Title: PE P-36:6

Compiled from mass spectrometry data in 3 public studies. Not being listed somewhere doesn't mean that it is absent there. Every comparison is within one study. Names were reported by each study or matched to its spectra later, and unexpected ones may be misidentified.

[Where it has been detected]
- blood plasma (Homo sapiens) — 2 studies
- umbilical cord blood plasma (Homo sapiens) — 1 study
- cord blood plasma (Homo sapiens) — 1 study
- optic tectum (Xenopus laevis) — 1 study

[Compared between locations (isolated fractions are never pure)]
- Homo sapiens; cord blood vs first trimester maternal plasma: 1.7x lower (n=44)